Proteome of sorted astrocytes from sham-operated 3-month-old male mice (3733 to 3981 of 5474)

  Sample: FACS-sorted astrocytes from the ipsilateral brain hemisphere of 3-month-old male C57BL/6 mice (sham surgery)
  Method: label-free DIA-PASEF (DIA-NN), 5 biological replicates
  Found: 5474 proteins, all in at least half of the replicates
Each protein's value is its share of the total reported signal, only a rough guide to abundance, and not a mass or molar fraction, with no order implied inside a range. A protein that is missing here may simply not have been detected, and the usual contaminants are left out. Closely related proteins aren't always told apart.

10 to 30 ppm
gene,name
2410002F23Rik,RIKEN cDNA 2410002F23 gene
Aamp,Angio-associated migratory cell protein
Aarsd1,Alanyl-tRNA editing protein Aarsd1
Abca1,Phospholipid-transporting ATPase ABCA1
Abcf1,ATP-binding cassette sub-family F member 1
Adnp,Activity-dependent neuroprotector homeobox protein
Ago1,Protein argonaute-1
Ahdc1,Transcription factor Gibbin
Ano10,Anoctamin-10
Ap3b1,AP-3 complex subunit beta-1
Ap3b2,AP-3 complex subunit beta-2
Arhgap32,Rho GTPase-activating protein 32
Arhgdib,Rho GDP-dissociation inhibitor 2
Arhgef10,Rho guanine nucleotide exchange factor 10
Arih1,E3 ubiquitin-protein ligase ARIH1
Arl5a,ADP-ribosylation factor-like protein 5A
Asah2,Neutral ceramidase
Asap2,"Arf-GAP with SH3 domain, ANK repeat and PH domain-containing protein 2"
Atp2c1,Calcium-transporting ATPase type 2C member 1
Aven,Cell death regulator Aven
Bri3bp,BRI3-binding protein
Cacna2d1,Voltage-dependent calcium channel subunit alpha-2/delta-1
Camlg,Guided entry of tail-anchored proteins factor CAMLG
Card19,Caspase recruitment domain-containing protein 19
Carmil1,F-actin-uncapping protein LRRC16A
Caskin2,Caskin-2
Casp6,Caspase-6
Cav1,Caveolin-1
Ccdc43,Coiled-coil domain-containing protein 43
Ccdc93,Coiled-coil domain-containing protein 93
Ccnk,Cyclin-K
Ccp110,Centriolar coiled-coil protein of 110 kDa
Ccz1,Vacuolar fusion protein CCZ1 homolog
Cd200,OX-2 membrane glycoprotein
Cd2ap,CD2-associated protein
Cdc23,Cell division cycle protein 23 homolog
Cdc42ep2,Cdc42 effector protein 2
Cdkn2c,Cyclin-dependent kinase 4 inhibitor C
Cep131,Centrosomal protein of 131 kDa
Cep43,Centrosomal protein 43
Ces1d,Carboxylesterase 1D
Clic5,Chloride intracellular channel protein 5
Cnot4,CCR4-NOT transcription complex subunit 4
Commd2,COMM domain-containing protein 2
Cpeb4,Cytoplasmic polyadenylation element-binding protein 4
Cr1l,Complement component receptor 1-like protein
Creld1,Protein disulfide isomerase Creld1
Crtc2,CREB-regulated transcription coactivator 2
Ctdp1,RNA polymerase II subunit A C-terminal domain phosphatase
Ctr9,RNA polymerase-associated protein CTR9 homolog
Cyb5r1,NADH-cytochrome b5 reductase 1
Dab2,Disabled homolog 2
Dagla,Diacylglycerol lipase-alpha
Dhfr,Dihydrofolate reductase
Dip2a,Disco-interacting protein 2 homolog A
Dis3,Exosome complex exonuclease RRP44
Dmxl2,DmX-like protein 2
Dnaaf6,Dynein axonemal assembly factor 6
Dpf3,Zinc finger protein DPF3
Dpp6,A-type potassium channel modulatory protein DPP6
Dvl3,Segment polarity protein dishevelled homolog DVL-3
Elp2,Elongator complex protein 2
Erlin1,Erlin-1
Etfrf1,Electron transfer flavoprotein regulatory factor 1
Exoc1,Exocyst complex component 1
Exoc6b,Exocyst complex component 6B
Exosc1,Exosome complex component CSL4
Fa2h,Fatty acid 2-hydroxylase
Fabp3,"Fatty acid-binding protein, heart"
Fkbp5,Peptidyl-prolyl cis-trans isomerase FKBP5
Fkbp7,Peptidyl-prolyl cis-trans isomerase FKBP7
Fnbp4,Formin-binding protein 4
Fry,Protein furry homolog
Fsd1,Fibronectin type III and SPRY domain-containing protein 1
Fuom,Fucose mutarotase
Fut11,GDP-fucose protein O-fucosyltransferase 4
Gabarapl1,Gamma-aminobutyric acid receptor-associated protein-like 1
Ganc,Neutral alpha-glucosidase C
Gfer,FAD-linked sulfhydryl oxidase ALR
Gipc1,PDZ domain-containing protein GIPC1
Gnl1,Guanine nucleotide-binding protein-like 1
Golga1,Golgin subfamily A member 1
Gpaa1,GPI-anchor transamidase component GPAA1
Gramd1b,Protein Aster-B
Gtf2a2,Transcription initiation factor IIA subunit 2
Gtf3c2,General transcription factor 3C polypeptide 2
H1f10,"H1 histone family, member X"
Hebp2,Heme-binding protein 2
Hectd1,E3 ubiquitin-protein ligase HECTD1
Hmbs,Porphobilinogen deaminase
Hsdl1,Inactive hydroxysteroid dehydrogenase-like protein 1
Iah1,Isoamyl acetate-hydrolyzing esterase 1 homolog
Ifit3,Interferon-induced protein with tetratricopeptide repeats 3
Igfbp7,Insulin-like growth factor-binding protein 7
Ikbkg,NF-kappa-B essential modulator
Inpp5f,Phosphatidylinositide phosphatase SAC2
Insr,Insulin receptor
Itch,E3 ubiquitin-protein ligase Itchy
Itgb2,Integrin beta-2
Josd2,Josephin-2
Jun,Transcription factor Jun
Kank3,KN motif and ankyrin repeat domain-containing protein 3
Kiaa0513,Uncharacterized protein KIAA0513
Kifc3,Kinesin-like protein KIFC3
Larp4b,La-related protein 4B
Ldhd,"Probable D-lactate dehydrogenase, mitochondrial"
Lias,"Lipoyl synthase, mitochondrial"
Lyplal1,Lysophospholipase-like protein 1
Mark3/Mark1,MAP/microtubule affinity-regulating kinase 3
Mbd3,Methyl-CpG-binding domain protein 3
Med29,Mediator of RNA polymerase II transcription subunit 29
Metap1,Methionine aminopeptidase 1
Mios,GATOR2 complex protein MIOS
Mrpl19,Large ribosomal subunit protein bL19m
Mrpl57,Large ribosomal subunit protein mL63
Mrpl9,Large ribosomal subunit protein bL9m
Mrps25,Small ribosomal subunit protein mS25
Mta3,Metastasis-associated protein MTA3
Mtcl2,Microtubule cross-linking factor 2
Mtcp1,Protein p13 MTCP-1
Mvp,Major vault protein
Mxra7,Matrix-remodeling-associated protein 7
Mycbp2,E3 ubiquitin-protein ligase MYCBP2
Nbea,Neurobeachin
Ndufa4l2,NADH dehydrogenase [ubiquinone] 1 alpha subcomplex subunit 4-like 2
Neu1,Sialidase-1
Nfatc2ip,NFATC2-interacting protein
Nipbl,Nipped-B-like protein
Nmnat1,Nicotinamide/nicotinic acid mononucleotide adenylyltransferase 1
Nmnat3,Nicotinamide/nicotinic acid mononucleotide adenylyltransferase 3
Noc4l,Nucleolar complex protein 4 homolog
Nol4l,Nucleolar protein 4-like
Nosip,Nitric oxide synthase-interacting protein
Nudcd1,NudC domain-containing protein 1
Nudt16,U8 snoRNA-decapping enzyme
Ocln,Occludin
Ogfr,Opioid growth factor receptor
Oxld1,Oxidoreductase-like domain-containing protein 1
Palmd,Palmdelphin
Pde2a,"cGMP-dependent 3',5'-cyclic phosphodiesterase"
Pde4b,Phosphodiesterase
Pdlim7,PDZ and LIM domain protein 7
Pdp1,"[Pyruvate dehydrogenase [acetyl-transferring]]-phosphatase 1, mitochondrial"
Pds5a,Sister chromatid cohesion protein PDS5 homolog A
Phyhip,Phytanoyl-CoA hydroxylase-interacting protein
Pkd2,Polycystin-2
Pkn1,Serine/threonine-protein kinase N1
Pkp4,Plakophilin-4
Plekha7,Pleckstrin homology domain-containing family A member 7
Pnpla7,Patatin-like phospholipase domain-containing protein 7
Poc5,Centrosomal protein POC5
Polr3f,DNA-directed RNA polymerase III subunit RPC6
Ppp1r3d,Protein phosphatase 1 regulatory subunit
Ppp2r5b,Serine/threonine-protein phosphatase 2A 56 kDa regulatory subunit beta isoform
Ppp3cb,Serine/threonine-protein phosphatase 2B catalytic subunit beta isoform
Ppp4r2,Serine/threonine-protein phosphatase 4 regulatory subunit 2
Prdm2,PR domain zinc finger protein 2
Prmt5,Protein arginine N-methyltransferase 5
Prps1,Ribose-phosphate pyrophosphokinase 1
Psd3,PH and SEC7 domain-containing protein 3
Psmb8,Proteasome subunit beta type-8
Psmf1,Proteasome inhibitor PI31 subunit
Ptp4a1,Protein tyrosine phosphatase type IVA 1
Ptpn12,Tyrosine-protein phosphatase non-receptor type 12
Pus7,Pseudouridylate synthase 7 homolog
Q922M7,Ashwin
QNG1,Queuosine 5'-phosphate N-glycosylase/hydrolase
Rab3gap2,Rab3 GTPase-activating protein non-catalytic subunit
Rabep2,Rab GTPase-binding effector protein 2
Ranbp10,Ran-binding protein 10
Rapgef3,Rap guanine nucleotide exchange factor 3
Rasa2,Ras GTPase-activating protein 2
Rbm27,RNA-binding protein 27
Rbms1,"RNA-binding motif, single-stranded-interacting protein 1"
Rbsn,Rabenosyn-5
Rcor1,REST corepressor 1
Rfc3,Replication factor C subunit 3
Rnf13,E3 ubiquitin-protein ligase RNF13
Rnf181,E3 ubiquitin-protein ligase RNF181
Rps6ka4,Ribosomal protein S6 kinase alpha-4
Rrs1,Ribosome biogenesis regulatory protein homolog
Sar1a,Small COPII coat GTPase SAR1A
Sdcbp,Syntenin-1
Secisbp2l,Selenocysteine insertion sequence-binding protein 2-like
Selenon,Selenoprotein N
Sgf29,SAGA-associated factor 29
Shtn1,Shootin-1
Sigmar1,Sigma non-opioid intracellular receptor 1
Slc12a5,Solute carrier family 12 member 5
Slc20a2,Sodium-dependent phosphate transporter 2
Slc25a24,Mitochondrial adenyl nucleotide antiporter SLC25A24
Slc25a25,Mitochondrial adenyl nucleotide antiporter SLC25A25
Slu7,Pre-mRNA-splicing factor SLU7
Smarcc1,SWI/SNF complex subunit SMARCC1
Sntb2,Beta-2-syntrophin
Snx9,Sorting nexin-9
Sowahc,Ankyrin repeat domain-containing protein SOWAHC
Sptb,"Spectrin beta chain, erythrocytic"
Srgap2,SLIT-ROBO Rho GTPase-activating protein 2
Ss18,Protein SSXT
Stag1,Cohesin subunit SA-1
Stard10,START domain-containing protein 10
Stk25,Serine/threonine-protein kinase 25
Ston2,Stonin-2
Tab1,TGF-beta-activated kinase 1 and MAP3K7-binding protein 1
Tbc1d10b,TBC1 domain family member 10B
Tbce,Tubulin-specific chaperone E
Tbl3,Transducin beta-like protein 3
Tecpr1,Tectonin beta-propeller repeat-containing protein 1
Tgfb1i1,Transforming growth factor beta-1-induced transcript 1 protein
Tkfc,Triokinase/FMN cyclase
Tmem209,Transmembrane protein 209
Tmem230,Transmembrane protein 230
Tnik,Traf2 and NCK-interacting protein kinase
Tnpo3,Transportin-3
Tor1aip2,Torsin-1A-interacting protein 2
Tor1b,Torsin-1B
Tox4,TOX high mobility group box family member 4
Trappc1,Trafficking protein particle complex subunit 1
Trappc9,Trafficking protein particle complex subunit 9
Trim56,E3 ubiquitin-protein ligase TRIM56
Trmt2a,tRNA (uracil-5-)-methyltransferase homolog A
Ttc33,Tetratricopeptide repeat protein 33
Ttn,Titin
Ttr,Transthyretin
Ttyh2,Protein tweety homolog 2
Tymp,Thymidine phosphorylase
Ubap2,Ubiquitin-associated protein 2
Ube4b,Ubiquitin conjugation factor E4 B
Ubr7,Putative E3 ubiquitin-protein ligase UBR7
Umps,Uridine 5'-monophosphate synthase
Uqcc6,Ubiquinol-cytochrome c reductase complex assembly factor 6
Usp4,Ubiquitin carboxyl-terminal hydrolase 4
Usp46,Ubiquitin carboxyl-terminal hydrolase 46
Vac14,Protein VAC14 homolog
Vcan,Versican core protein
Vipas39,Spermatogenesis-defective protein 39 homolog
Vps51,Vacuolar protein sorting-associated protein 51 homolog
Vrk3,Serine/threonine-protein kinase VRK3
Wapl,Wings apart-like protein homolog
Wasl,Actin nucleation-promoting factor WASL
Wdr7,WD repeat-containing protein 7
Wiz,Protein Wiz
Yars2,"Tyrosine--tRNA ligase, mitochondrial"
Yes1,Tyrosine-protein kinase Yes
Zc3h15,Zinc finger CCCH domain-containing protein 15
Zc4h2,Zinc finger C4H2 domain-containing protein
Znfx1,NFX1-type zinc finger-containing protein 1
Zpr1,Zinc finger protein ZPR1